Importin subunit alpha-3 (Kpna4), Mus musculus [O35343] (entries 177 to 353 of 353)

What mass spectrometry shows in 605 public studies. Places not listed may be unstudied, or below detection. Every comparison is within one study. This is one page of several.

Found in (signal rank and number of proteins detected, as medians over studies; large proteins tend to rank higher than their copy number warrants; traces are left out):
* sciatic nerve: #2200 of 6400 (5 studies, 750 to 3900)
* peritoneal mast cells: #1900 of 4700 (1 study)
* subcutaneous adipose tissue: #2200 of 6200 (2 studies, 2000 to 2400)
* visceral adipose tissue: #2200 of 6300 (2 studies, 1900 to 2600)
* Paneth cells: #1900 of 4600 (1 study)
* embryo: #2100 of 5400 (2 studies, 1500 to 2700)
* pancreatic islets: #2400 of 7000 (4 studies, 1800 to 4300)
* ileum: #2300 of 6100 (1 study)
* B16-F10 cells: #2500 of 7400 (1 study)
* induced regulatory T cells: #1800 of 3800 (1 study)
* E0771 cells: #2200 of 6000 (1 study)
* dentate gyrus granule cell layer: #1800 of 3700 (1 study)
* colon epithelial cells: #2200 of 5800 (4 studies, 950 to 3600)
* BMA3.1A7 cells: #2200 of 5500 (1 study)
* cardiomyocytes: #2200 of 5800 (2 studies, 2200 to 2300)
* lymph node fibroblastic reticular cells: #1500 of 2800 (1 study)
* preMegE bone marrow progenitors: #1900 of 4200 (1 study)
* large intestine: #2500 of 7300 (1 study)
* striatum: #2300 of 6100 (6 studies, 1200 to 5200)
* abscess interface (Mus musculus with Staphylococcus aureus): #1400 of 2200 (1 study)
* activated splenocytes: #2100 of 5000 (1 study)
* primary neurons: #2900 of 9200 (1 study)
* pancreatic cancer organoids: #2200 of 5100 (1 study)
* blood myeloid cells: #2400 of 6000 (1 study)
* marginal zone B cells: #2100 of 4900 (1 study)
* splenic marginal zone B cells: #2100 of 4900 (1 study)
* diaphragm: #2400 of 6100 (1 study)
* oocytes: #1900 of 3700 (3 studies, 960 to 2200)
* podocytes: #2300 of 5500 (2 studies, 2000 to 2600)
* glomerular endothelial cells: #2000 of 4000 (1 study)
* colon: #2000 of 3900 (7 studies, 1100 to 3100)
* distal colon: #2400 of 6000 (1 study)
* superior mesenteric artery: #1600 of 2400 (1 study)
* neural retina: #2500 of 6200 (2 studies)
* macrophages: #2400 of 5500 (2 studies, 2100 to 2600)
* small intestine epithelium: #2100 of 4200 (2 studies, 1700 to 2500)
* right ventricle: #2200 of 4600 (3 studies, 1400 to 2900)
* hippocampal CA pyramidal cell layer: #2000 of 3800 (1 study)
* muscle stem cells: #2500 of 5900 (2 studies, 2100 to 2900)
* proximal colon: #2500 of 5900 (1 study)
* corpus callosum: #2300 of 5100 (2 studies)
* oocytes and preimplantation embryos: #1700 of 2600 (1 study)
* spermatocytes: #2700 of 7000 (1 study)
* cortex: #2100 of 4200 (1 study)
* tendon: #1800 of 3000 (2 studies, 1500 to 2100)
* pluripotent stem cells: #2800 of 7000 (1 study)
* liver: #2400 of 5400 (47 studies, middle half 1900 to 2900)
* brown adipose tissue: #2300 of 4800 (6 studies, 1100 to 3600)
* astrocytes: #2800 of 6800 (2 studies, 2500 to 3000)
* immortalized macrophages: #2300 of 4900 (1 study)
* pancreas: #2800 of 7000 (3 studies, 1600 to 3800)
* muscle-tendon junction: #2000 of 3400 (1 study)
* muscle: #2000 of 3500 (2 studies, 1900 to 2000)
* colon (Mus musculus with Citrobacter rodentium): #2300 of 4700 (1 study)
* glomerulus: #2200 of 4200 (1 study)
* forepaw: #2000 of 3500 (1 study)
* back skin: #2100 of 3600 (1 study)
* alveolar type 2 cells: #2100 of 3700 (1 study)
* cecum: #2200 of 4200 (1 study)
* RAW264.7 cells: #2500 of 5100 (2 studies, 2300 to 2600)
* Paneth cells (Mus musculus with Salmonella enterica): #2300 of 4600 (1 study)
* spermatogonia: #2900 of 7300 (1 study)
* intestinal crypts: #2100 of 3800 (2 studies)
* kidney tubules: #2700 of 6100 (2 studies, 2400 to 3000)
* prostate: #2000 of 3100 (2 studies, 1900 to 2000)
* bone marrow monocytes: #2300 of 4100 (1 study)
* aorta: #2400 of 4400 (3 studies, 1700 to 3000)
* tibialis anterior muscle: #1900 of 3000 (1 study)
* right atrium: #2600 of 5500 (2 studies, 2000 to 3300)
* colon epithelium (Mus musculus with Citrobacter rodentium): #2800 of 6300 (1 study)
* T-cell blasts: #2300 of 4100 (1 study)
* kidney: #2700 of 5500 (18 studies, middle half 2200 to 3200)
* mesangial cells: #2100 of 3500 (1 study)
* cortical neurons: #2700 of 5800 (4 studies, 1400 to 4400)
* mixed forebrain culture: #2100 of 3300 (1 study)
* femur: #2900 of 6200 (1 study)
* forearm bone: #2900 of 6400 (1 study)
* spleen B cells: #2800 of 5900 (2 studies, 2400 to 3300)
* spinal cord: #2200 of 3500 (3 studies, 1600 to 2700)
* thalamus: #3500 of 8800 (1 study)
* paw skin: #3100 of 6900 (2 studies, 2400 to 3800)
* left atrium: #2700 of 5300 (2 studies, 2300 to 3100)
* pelvis: #3000 of 6100 (1 study)
* alveolar macrophages: #2400 of 4000 (1 study)
* prefrontal cortex: #3000 of 6200 (3 studies, 1700 to 3400)
* Y1 cells: #2300 of 3400 (1 study)
* calvaria: #2800 of 4600 (1 study)
* adipose tissue: #3400 of 6500 (1 study)
* spinal cord stem cell cultures: #3000 of 4900 (1 study)
* sperm: #2800 of 4200 (1 study)
* forebrain: #3900 of 7600 (1 study)
* CGR8 cells: #3800 of 6000 (1 study)
* hepatocytes: #4100 of 7100 (2 studies, 4000 to 4300)
* skin fibroblasts: #3700 of 5400 (1 study)
* cardiac outflow tract: #4000 of 6200 (1 study)
* J774A.1 cells: #4000 of 5900 (1 study)
* glomeruli: #5200 of 9700 (1 study)
* MIN6 cells: #5000 of 8300 (1 study)
* liver sinusoidal endothelial cells: #4500 of 6500 (1 study)
* hepatoma cells: #5600 of 8600 (1 study)

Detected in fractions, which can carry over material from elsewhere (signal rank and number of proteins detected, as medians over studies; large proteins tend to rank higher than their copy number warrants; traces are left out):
* gonadal white adipocytes, culture medium: #210 of 6900 (1 study)
* C2C12 cells, nucleus: #580 of 5800 (1 study)
* embryonic fibroblasts, cytoplasm: #400 of 2000 (1 study)
* lung, nuclear extract: #820 of 7400 (1 study)
* embryonic fibroblasts, membranes: #640 of 3700 (1 study)
* liver, nucleus: #560 of 2800 (1 study)
* brain, nucleus: #610 of 3100 (1 study)
* bone marrow-derived dendritic cells, phagosomes: #570 of 2300 (1 study)
* liver, nuclear extract: #960 of 6500 (1 study)
* pancreatic cancer cells, culture medium: #660 of 2800 (1 study)
* embryonic stem cells, nucleus: #930 of 5400 (2 studies, 690 to 1200)
* small intestinal epithelial cells, membranes: #1000 of 6400 (1 study)
* brain endothelial cells, extracellular vesicles: #930 of 4900 (1 study)
* J774 macrophages, light membranes: #750 of 3100 (1 study)
* 9091 pancreatic cancer cells, culture medium: #720 of 2700 (1 study)
* brain microvessels, microvascular fragments: #1400 of 9100 (1 study)
* cancer-associated fibroblasts, culture medium: #860 of 3400 (1 study)
* cortical neuron neurites, neurites: #1000 of 4500 (1 study)
* kidney, nuclear extract: #1400 of 7200 (1 study)
* C2C12 cells, cytoplasm: #1400 of 6900 (1 study)
* embryonic stem cells, cytosol: #970 of 3300 (1 study)
* hippocampus, cytosol: #1500 of 7800 (1 study)
* embryonic stem cells, nuclear extract: #1100 of 3800 (1 study)
* bone marrow, cytoplasm: #1500 of 7300 (1 study)
* small intestinal epithelial cells, cytosol: #1200 of 4900 (1 study)
* cerebral cortex, cytosol: #1600 of 8200 (1 study)
* cortical neuron soma, soma: #1700 of 5800 (1 study)
* bone marrow, membranes: #2200 of 8500 (1 study)

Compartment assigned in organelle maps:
* nucleus: liver

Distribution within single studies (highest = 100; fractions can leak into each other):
* thymus 100, spleen 50, lung 26
* microglia 100, cultured microglia 21, BV-2 cells 21
* dorsal root ganglion 100, sciatic nerve 96, dorsal spinal cord 69, paw skin 44
* fractions of 4T1 cells: blebbisomes 100, 2800 g pellet 62, large extracellular vesicles 52, motile vesicles 41, down to small extracellular vesicles 19

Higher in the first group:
* conditioned medium of lethally irradiated mouse 3T3-J2 fibroblast feeder cells | low-quality vs standard-quality feeder layer, medium at 16 h | 1.7× (n=3)
* primary B cells from mouse lymph nodes, activated in culture | LPS + IL-4 stimulation vs naive | 2.1× (n=3)
* B cells purified from lymph nodes of adult C57BL/6 mice | anti-IgM (40 h) vs naive | 1.6× (n=3)
* B cells purified from lymph nodes of adult C57BL/6 mice | anti-IgM + anti-CD40 (40 h) vs naive | 1.7× (n=3)
* B cells purified from lymph nodes of adult C57BL/6 mice | anti-IgM + anti-CD40 + IL-4 (40 h) vs naive | 1.6× (n=3)
* bone marrow-derived macrophages differentiated in vitro with M-CSF from C57BL/6J mice | LPS (10 ng/ml, 24 h) vs untreated | 1.5× (n=4)
* CD8+ T cells from wild-type mice | CD3/CD28 stimulation for 48 h vs not stimulated, Foxk1 knockout | 1.7× (n=4)
* hearts of adult C57BL/6J mice | Alpk3 W1538X mutant (control AAV9) vs wild type | 2× (n=5)
* kidney of adult mice | unilateral ureteral obstruction vs sham operation | 1.7× (n=5)
* leukemia stem cell-enriched GFP+Kit+ bone marrow cells from mice transplanted with LSK cells transduced with an oncogene | AML1-ETO-driven vs MLL-AF9-driven leukemia | 2.1× (n=4)
* cytoplasmic fraction of livers from 3-month-old C57BL/6 mice | hepatocyte-specific Atg7 knockout vs control | 1.5×
* mouse NIH-3T3 fibroblasts | valinomycin vs vehicle | 1.8× (n=3)
* primary hepatocytes isolated from liver of adult male C57BL/6NTac mice and 2D-cultured vs liver of adult male C57BL/6NTac mice | 24 h 2D culture of primary hepatocytes vs whole liver | 5.1× (n=8)
* RAW264.7-Dox-Cas9 mouse macrophage cells with Cas9 induced by doxycycline | LPS vs untreated, in ROSA control knockout cells | 1.5× (n=3)
* superior mesenteric artery of 14-week-old mice | smooth muscle-specific LRP1 knockout vs wild type | 1.5× (n=4)

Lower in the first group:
* secreted proteins in concentrated culture supernatant of mouse 9091 pancreatic cancer cells | trametinib plus nintedanib (3 days) vs untreated | 1.8× (n=3)
* secreted proteins in concentrated culture supernatant of mouse 9091 pancreatic cancer cells | trametinib plus nintedanib (7 days) vs untreated | 2.1× (n=3)
* primary B cells from mouse lymph nodes, activated in culture | rapamycin vs no rapamycin, both with anti-IgM + anti-CD40 + IL-4 | 1.5× (n=3)
* C2C12 mouse myoblast cells | Zbed6 knockout vs wild type | 1.5×
* epididymal visceral white adipose tissue of mice | 4 weeks high-fat diet then 4 weeks chow vs 8 weeks regular chow | 1.7× (n=5)
* liver of BALB/c nude mice | SEKI melanoma xenograft cachexia vs tumour-free controls, males | 1.3× (n=2)
* mouse NIH-3T3 fibroblasts | valinomycin with oleic acid vs valinomycin alone | quantified only in Valinomycin (n=3)
* oocytes isolated from mouse ovaries | postnatal day 15 vs day 10 | 2.1× (n=6)

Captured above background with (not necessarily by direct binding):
* anti-GR ChIP pull-downs from mouse embryonic fibroblasts | anti-GR pull-down vs IgG pull-down, in wild-type cells | quantified only in wild-type GR (n=3)
* anti-FLAG pull-downs from mouse embryonic fibroblasts | HDAC1-FLAG pull-down vs control pull-down | 8.2× (n=4)
* anti-GFP pull-downs from nuclear extracts of mouse E14 embryonic stem cells | Mta2-GFP pull-down vs untagged control pull-down | 12× (n=3, technical repeats)
* anti-GFP pull-downs from nuclear extracts of mouse E14 embryonic stem cells | Mta2-GFP pull-down vs untagged control pull-down, both after Mbd3 deletion | 14× (n=3, technical repeats)
* anti-FLAG pull-downs from nuclear extracts of mouse E14 embryonic stem cells | Mta3-FLAG pull-down vs untagged control pull-down | quantified only in Mta3 bait (n=3, technical repeats)
* streptavidin pull-downs from nuclear extracts of mouse embryonic stem cells | biotin-MBD2a pull-down vs control pull-down | quantified only in MBD2a bait (n=3)
* EU-RNA click-chemistry pull-downs from mouse embryonic stem cells | EU-labelled vs no-EU control, 2 h of NANOG degradation | quantified only in EU 2 h (n=3)
* EU-RNA click-chemistry pull-downs from mouse embryonic stem cells | EU-labelled vs no-EU control, 6 h of NANOG degradation | quantified only in EU 6 h (n=3)
* anti-FLAG pull-downs from Hdac1/2 double-knockout mouse embryonic stem cells | wild-type HDAC1-Flag pull-down vs no-rescue control pull-down | quantified only in HDAC1 WT (n=4)
* anti-FLAG pull-downs from nuclear extract of mouse epiblast stem cells | MBD3-3xFLAG pull-down vs untagged control pull-down | quantified only in MBD3-FLAG (n=3)
* immunoprecipitates from liver nuclear extracts of mice | anti-PER2 immunoprecipitation vs IgG control, wild-type extract | 2.1× (n=2)
* nucleic acid affinity pull-downs from lysates of mouse RAW 264.7 macrophages | 5' cap ssRNA vs 5' hydroxyl ssRNA | quantified only in ssRNA-CAP (n=4)
* pull-downs with biotinylated peptides from sciatic nerve axoplasm of mice | R3 peptide pull-down vs A3 control peptide pull-down | quantified only in R3 peptide (n=3)
* pull-downs with biotinylated peptides from sciatic nerve axoplasm of mice | R4 peptide pull-down vs N4 control peptide pull-down | 13× (n=3)

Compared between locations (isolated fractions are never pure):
* extracellular vesicles from mouse 4T1 breast cancer cells | MoVes vs small EVs | 2.4× higher (n=3)
* Mus musculus bone marrow monocytes | CD11b-high vs CD11b-low precursors, both from control mice | 1.7× lower (n=4)
* Mus musculus | GFP-positive interneurons vs GFP-negative cells, both sham | 1.5× lower (n=6)
* Mus musculus nuclear extract | kidney vs liver, ZT4 | 1.6× lower (n=3)
* Mus musculus | pDC vs cDC1 | 1.9× lower (n=4)
* Mus musculus T-cell blasts | TIS vs parental cell lysate | 3.4× lower (n=3)
* Mus musculus | thymus vs spleen | 1.8× higher (n=3)